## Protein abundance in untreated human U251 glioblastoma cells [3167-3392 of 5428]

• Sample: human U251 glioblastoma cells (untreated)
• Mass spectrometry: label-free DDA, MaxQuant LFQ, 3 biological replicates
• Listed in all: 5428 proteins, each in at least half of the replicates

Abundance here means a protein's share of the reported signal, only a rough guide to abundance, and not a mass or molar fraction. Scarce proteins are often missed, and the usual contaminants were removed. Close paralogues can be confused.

• PFKFB3 (6-phosphofructo-2-kinase/fructose-2,6-bisphosphatase 3) | 24 ppm
• TRAF2 (TNF receptor-associated factor 2) | 24 ppm
• UTP4 (U3 small nucleolar RNA-associated protein 4 homolog) | 24 ppm
• POU3F2 (POU domain, class 3, transcription factor 2) | 24 ppm
• WASL (Actin nucleation-promoting factor WASL) | 24 ppm
• EML3 (Echinoderm microtubule-associated protein-like 3) | 24 ppm
• LRCH2 (Leucine-rich repeat and calponin homology domain-containing protein 2) | 24 ppm
• BCAT2 (Branched-chain-amino-acid aminotransferase, mitochondrial) | 24 ppm
• PARP10 (Protein mono-ADP-ribosyltransferase PARP10) | 24 ppm
• GRAMD1A (GRAM domain containing 1A) | 23 ppm
• FASTKD2 (FAST kinase domain-containing protein 2, mitochondrial) | 23 ppm
• ARFGEF3 (Brefeldin A-inhibited guanine nucleotide-exchange protein 3) | 23 ppm
• IGF2BP3 (Insulin-like growth factor 2 mRNA-binding protein 3) | 23 ppm
• RPAP1 (RNA polymerase II-associated protein 1) | 23 ppm
• IRF2BP1 (Interferon regulatory factor 2-binding protein 1) | 23 ppm
• TTYH3 (Protein tweety homolog 3) | 23 ppm
• ENY2 (Transcription and mRNA export factor ENY2) | 23 ppm
• AAR2 (Protein AAR2 homolog) | 23 ppm
• SIAE (Sialate O-acetylesterase) | 23 ppm
• CASP4 (Caspase-4) | 23 ppm
• AASS (Alpha-aminoadipic semialdehyde synthase, mitochondrial) | 23 ppm
• CELSR2 (Cadherin EGF LAG seven-pass G-type receptor 2) | 23 ppm
• PTPRJ (Receptor-type tyrosine-protein phosphatase eta) | 23 ppm
• PHKA1 (Phosphorylase b kinase regulatory subunit alpha, skeletal muscle isoform) | 23 ppm
• PUS1 (Pseudouridylate synthase 1 homolog) | 23 ppm
• IWS1 (Protein IWS1 homolog) | 23 ppm
• ISOC1 (Isochorismatase domain-containing protein 1) | 23 ppm
• RFC1 (Replication factor C subunit 1) | 23 ppm
• TIMM8A (Mitochondrial import inner membrane translocase subunit Tim8 A) | 23 ppm
• RABL3 (Rab-like protein 3) | 23 ppm
• PCID2 (PCI domain-containing protein 2) | 23 ppm
• MRRF (Ribosome-recycling factor, mitochondrial) | 23 ppm
• TMEM87A (Transmembrane protein 87A) | 23 ppm
• CDS2 (Phosphatidate cytidylyltransferase 2) | 23 ppm
• TMED5 (Transmembrane emp24 domain-containing protein 5) | 23 ppm
• SLC12A9 (Solute carrier family 12 member 9) | 23 ppm
• SRA1 (Steroid receptor RNA activator 1) | 23 ppm
• COG5 (Conserved oligomeric Golgi complex subunit 5) | 23 ppm
• NCOR2 (Nuclear receptor corepressor 2) | 23 ppm
• MRPL30 (Large ribosomal subunit protein uL30m) | 23 ppm
• METTL16 (RNA N(6)-adenosine-methyltransferase METTL16) | 23 ppm
• RAP2B (Ras-related protein Rap-2b) | 23 ppm
• FBXL18 (F-box/LRR-repeat protein 18) | 23 ppm
• RBM22 (Pre-mRNA-splicing factor RBM22) | 23 ppm
• ITPRID2 (Protein ITPRID2) | 23 ppm
• SYNJ2BP (Synaptojanin-2-binding protein) | 23 ppm
• DDR2 (Discoidin domain-containing receptor 2) | 23 ppm
• PPP4R3A (Serine/threonine-protein phosphatase 4 regulatory subunit 3A) | 23 ppm
• SMPD4 (Sphingomyelin phosphodiesterase 4) | 23 ppm
• MICAL1 ([F-actin]-monooxygenase MICAL1) | 23 ppm
• CTNNAL1 (Alpha-catulin) | 23 ppm
• THOC5 (THO complex subunit 5) | 23 ppm
• MIPEP (Mitochondrial intermediate peptidase) | 23 ppm
• ARFGAP2 (ADP-ribosylation factor GTPase-activating protein 2) | 23 ppm
• RAB27A (Ras-related protein Rab-27A) | 23 ppm
• EXOSC9 (Exosome complex component RRP45) | 23 ppm
• FECH (Ferrochelatase, mitochondrial) | 23 ppm
• BPGM (Bisphosphoglycerate mutase) | 22 ppm
• CRIM1 (Cysteine-rich motor neuron 1 protein) | 22 ppm
• RBBP9 (Serine hydrolase RBBP9) | 22 ppm
• HDHD5 (Haloacid dehalogenase-like hydrolase domain-containing 5) | 22 ppm
• TJP2 (Tight junction protein 2) | 22 ppm
• KRI1 (Protein KRI1 homolog) | 22 ppm
• INTS1 (Integrator complex subunit 1) | 22 ppm
• NDUFA2 (NADH dehydrogenase [ubiquinone] 1 alpha subcomplex subunit 2) | 22 ppm
• COX7C (Cytochrome c oxidase subunit 7C, mitochondrial) | 22 ppm, seen in 2 of 3
• CHMP7 (Charged multivesicular body protein 7) | 22 ppm
• GDAP2 (Ganglioside-induced differentiation-associated protein 2) | 22 ppm
• KIF13A (Kinesin-like protein KIF13A) | 22 ppm
• BOD1L1 (Biorientation of chromosomes in cell division protein 1-like 1) | 22 ppm
• NIT1 (Deaminated glutathione amidase) | 22 ppm
• MAN1B1 (Endoplasmic reticulum mannosyl-oligosaccharide 1,2-alpha-mannosidase) | 22 ppm
• WRNIP1 (ATPase WRNIP1) | 22 ppm
• MCU (Calcium uniporter protein, mitochondrial) | 22 ppm
• CAMK1 (Calcium/calmodulin-dependent protein kinase type 1) | 22 ppm
• HLTF (Helicase-like transcription factor) | 22 ppm
• SLC35A4 (SLC35A4 upstream open reading frame protein) | 22 ppm
• PIK3C3 (Phosphatidylinositol 3-kinase catalytic subunit type 3) | 22 ppm
• CDC73 (Parafibromin) | 22 ppm
• ACBD6 (Acyl-CoA-binding domain-containing protein 6) | 22 ppm
• PURB (Transcriptional regulator protein Pur-beta) | 22 ppm
• GADD45GIP1 (Large ribosomal subunit protein mL64) | 22 ppm
• MRPS17 (Small ribosomal subunit protein uS17m) | 22 ppm
• PAK1 (Serine/threonine-protein kinase PAK 1) | 22 ppm
• PHIP (PH-interacting protein) | 22 ppm
• BCL2L13 (Bcl-2-like protein 13) | 22 ppm
• SACS (Sacsin) | 22 ppm
• DDX56 (Probable ATP-dependent RNA helicase DDX56) | 22 ppm
• MRPS26 (Small ribosomal subunit protein mS26) | 22 ppm
• YY1 (Transcriptional repressor protein YY1) | 22 ppm
• POLR1G (DNA-directed RNA polymerase I subunit RPA34) | 22 ppm
• ARHGEF7 (Rho guanine nucleotide exchange factor 7) | 22 ppm
• DYNLT1 (Dynein light chain Tctex-type 1) | 22 ppm
• ARHGEF18 (Rho guanine nucleotide exchange factor 18) | 22 ppm
• UBAP2 (Ubiquitin-associated protein 2) | 22 ppm
• PHF6 (PHD finger protein 6) | 22 ppm
• ELP3 (Elongator complex protein 3) | 22 ppm
• PTBP3 (Polypyrimidine tract-binding protein 3) | 22 ppm
• CPNE2 (Copine-2) | 22 ppm
• LRWD1 (Leucine-rich repeat and WD repeat-containing protein 1) | 22 ppm
• IKBKB (Inhibitor of nuclear factor kappa-B kinase subunit beta) | 22 ppm
• THYN1 (Thymocyte nuclear protein 1) | 22 ppm
• MFN2 (Mitofusin-2) | 22 ppm
• C1orf50 (Uncharacterized protein C1orf50) | 22 ppm, seen in 2 of 3
• POLR2J/POLR2J3/POLR2J2 (DNA-directed RNA polymerase II subunit RPB11-a) | 22 ppm
• ACSS3 (Acyl-CoA synthetase short-chain family member 3, mitochondrial) | 22 ppm
• FGFRL1 (Fibroblast growth factor receptor-like 1) | 22 ppm
• RANBP9 (Ran-binding protein 9) | 22 ppm
• PQBP1 (Polyglutamine-binding protein 1) | 22 ppm
• VPS33A (Vacuolar protein sorting-associated protein 33A) | 22 ppm
• MRPS28 (Small ribosomal subunit protein bS1m) | 22 ppm
• NKRF (NF-kappa-B-repressing factor) | 22 ppm
• XRCC4 (DNA repair protein XRCC4) | 22 ppm
• TMF1 (TATA element modulatory factor) | 22 ppm
• UBL7 (Ubiquitin-like protein 7) | 22 ppm
• SLC9A6 (Sodium/hydrogen exchanger 6) | 22 ppm
• MSH3 (DNA mismatch repair protein Msh3) | 22 ppm
• RAB11FIP5 (Rab11 family-interacting protein 5) | 22 ppm
• TEX10 (Testis-expressed protein 10) | 22 ppm
• FXN (Frataxin, mitochondrial) | 22 ppm
• NOP16 (Nucleolar protein 16) | 22 ppm
• DPM3 (Dolichol-phosphate mannosyltransferase subunit 3) | 22 ppm
• ATXN2 (Ataxin-2) | 22 ppm
• TTC27 (Tetratricopeptide repeat protein 27) | 22 ppm
• NELFA (Negative elongation factor A) | 22 ppm
• EIPR1 (EARP and GARP complex-interacting protein 1) | 22 ppm
• ANAPC1 (Anaphase-promoting complex subunit 1) | 22 ppm
• HSPA12A (Heat shock 70 kDa protein 12A) | 22 ppm
• GABARAPL2 (Gamma-aminobutyric acid receptor-associated protein-like 2) | 22 ppm
• STK24 (Serine/threonine-protein kinase 24) | 22 ppm
• GSDME (Gasdermin-E) | 22 ppm
• CMAS (N-acylneuraminate cytidylyltransferase) | 22 ppm
• SORBS2 (Sorbin and SH3 domain-containing protein 2) | 22 ppm
• ARFGEF2 (Brefeldin A-inhibited guanine nucleotide-exchange protein 2) | 22 ppm
• USP48 (Ubiquitin carboxyl-terminal hydrolase 48) | 22 ppm
• STAM2 (Signal transducing adapter molecule 2) | 21 ppm
• MT-ND5 (NADH-ubiquinone oxidoreductase chain 5) | 21 ppm
• COMMD4 (COMM domain-containing protein 4) | 21 ppm
• PXDN (Peroxidasin homolog) | 21 ppm
• FAM136A (Protein FAM136A) | 21 ppm
• SMARCA2 (SWI/SNF-related matrix-associated actin-dependent regulator of chromatin subfamily A member 2) | 21 ppm
• DLGAP5 (Disks large-associated protein 5) | 21 ppm
• IL13RA2 (Interleukin-13 receptor subunit alpha-2) | 21 ppm
• ACYP1 (Acylphosphatase-1) | 21 ppm
• FNDC3A (Fibronectin type-III domain-containing protein 3A) | 21 ppm
• SLFN11 (Schlafen family member 11) | 21 ppm
• ALG12 (Dol-P-Man:Man(7)GlcNAc(2)-PP-Dol alpha-1,6-mannosyltransferase) | 21 ppm
• AGAP3 (Arf-GAP with GTPase, ANK repeat and PH domain-containing protein 3) | 21 ppm
• MRPL9 (Large ribosomal subunit protein bL9m) | 21 ppm
• KIF3B (Kinesin-like protein KIF3B) | 21 ppm
• PPP1R14B (Protein phosphatase 1 regulatory subunit 14B) | 21 ppm
• SMARCD2 (SWI/SNF-related matrix-associated actin-dependent regulator of chromatin subfamily D member 2) | 21 ppm
• CD46 (Membrane cofactor protein) | 21 ppm
• PRP4K (Serine/threonine-protein kinase PRP4 homolog) | 21 ppm
• SENP3 (Sentrin-specific protease 3) | 21 ppm
• SORBS3 (Vinexin) | 21 ppm
• VPS35L (VPS35 endosomal protein-sorting factor-like) | 21 ppm
• VPS41 (Vacuolar protein sorting-associated protein 41 homolog) | 21 ppm
• TRIM56 (E3 ubiquitin-protein ligase TRIM56) | 21 ppm
• NUSAP1 (Nucleolar and spindle-associated protein 1) | 21 ppm
• GNAQ (Guanine nucleotide-binding protein G(q) subunit alpha) | 21 ppm
• TRMT61A (tRNA (adenine(58)-N(1))-methyltransferase catalytic subunit TRMT61A) | 21 ppm
• MRPL15 (Large ribosomal subunit protein uL15m) | 21 ppm
• PCLAF (PCNA-associated factor) | 21 ppm
• SYNPO (Synaptopodin) | 21 ppm
• KGD4 (Alpha-ketoglutarate dehydrogenase component 4) | 21 ppm
• ASH2L (Set1/Ash2 histone methyltransferase complex subunit ASH2) | 21 ppm
• TXLNG (Gamma-taxilin) | 21 ppm
• FN1 (Fibronectin) | 21 ppm
• MRPL24 (Large ribosomal subunit protein uL24m) | 21 ppm
• MAN2B2 (Epididymis-specific alpha-mannosidase) | 21 ppm
• CTR9 (RNA polymerase-associated protein CTR9 homolog) | 21 ppm
• BUD31 (Protein BUD31 homolog) | 21 ppm
• USP16 (Ubiquitin carboxyl-terminal hydrolase 16) | 21 ppm
• PBRM1 (Protein polybromo-1) | 21 ppm
• GATD1 (Glutamine amidotransferase-like class 1 domain-containing protein 1) | 21 ppm
• HTRA1 (Serine protease HTRA1) | 21 ppm
• DUSP12 (Dual specificity protein phosphatase 12) | 21 ppm
• RING1 (E3 ubiquitin-protein ligase RING1) | 21 ppm
• MRPL41 (Large ribosomal subunit protein mL41) | 21 ppm
• CCDC93 (Coiled-coil domain-containing protein 93) | 21 ppm
• HMCES (Abasic site processing protein HMCES) | 21 ppm
• CKS2 (Cyclin-dependent kinases regulatory subunit 2) | 21 ppm
• TOM1L1 (TOM1-like protein 1) | 21 ppm
• MED15 (Mediator of RNA polymerase II transcription subunit 15) | 21 ppm
• CLCN7 (H(+)/Cl(-) exchange transporter 7) | 20 ppm
• KIF5C (Kinesin heavy chain isoform 5C) | 20 ppm
• PLAUR (Urokinase plasminogen activator surface receptor) | 20 ppm
• POLR2M (DNA-directed RNA polymerase II subunit GRINL1A, isoforms 4/5) | 20 ppm
• CLN3 (Battenin) | 20 ppm
• NOC4L (Nucleolar complex protein 4 homolog) | 20 ppm
• UBE2T (Ubiquitin-conjugating enzyme E2 T) | 20 ppm
• SNAP29 (Synaptosomal-associated protein 29) | 20 ppm
• HS2ST1 (Heparan sulfate 2-O-sulfotransferase 1) | 20 ppm
• GPN1 (GPN-loop GTPase 1) | 20 ppm
• TRAPPC5 (Trafficking protein particle complex subunit 5) | 20 ppm
• HSPA13 (Heat shock 70 kDa protein 13) | 20 ppm
• CLEC3B (Tetranectin) | 20 ppm
• ELOA (Elongin-A) | 20 ppm, seen in 2 of 3
• MRPL1 (Large ribosomal subunit protein uL1m) | 20 ppm
• KANK2 (KN motif and ankyrin repeat domain-containing protein 2) | 20 ppm
• NOL6 (Nucleolar protein 6) | 20 ppm
• NDUFA11 (NADH dehydrogenase [ubiquinone] 1 alpha subcomplex subunit 11) | 20 ppm
• CCDC9B (Coiled-coil domain-containing protein 9B) | 20 ppm
• ELMO1 (Engulfment and cell motility protein 1) | 20 ppm
• UFSP2 (Ufm1-specific protease 2) | 20 ppm
• NBN (Nibrin) | 20 ppm
• PIH1D1 (PIH1 domain-containing protein 1) | 20 ppm
• SLC29A1 (Equilibrative nucleoside transporter 1) | 20 ppm
• RPRD1A (Regulation of nuclear pre-mRNA domain-containing protein 1A) | 20 ppm
• SLC1A3 (Excitatory amino acid transporter 1) | 20 ppm
• SELENOF (Selenoprotein F) | 20 ppm
• STX3 (Syntaxin-3) | 20 ppm
• AGO1 (Protein argonaute-1) | 20 ppm
• RRAS (Ras-related protein R-Ras) | 20 ppm
• WNK1 (Serine/threonine-protein kinase WNK1) | 20 ppm
• VPS50 (Syndetin) | 20 ppm
• PYM1 (Partner of Y14 and mago) | 20 ppm
• CASP6 (Caspase-6) | 20 ppm
• CNOT3 (CCR4-NOT transcription complex subunit 3) | 20 ppm
• UPF2 (Regulator of nonsense transcripts 2) | 20 ppm
• CAMK2G (Calcium/calmodulin-dependent protein kinase type II subunit gamma) | 20 ppm
• NSRP1 (Nuclear speckle splicing regulatory protein 1) | 20 ppm
• ARPIN (Arpin) | 20 ppm
• COMMD8 (COMM domain-containing protein 8) | 20 ppm
• SEMA3C (Semaphorin-3C) | 20 ppm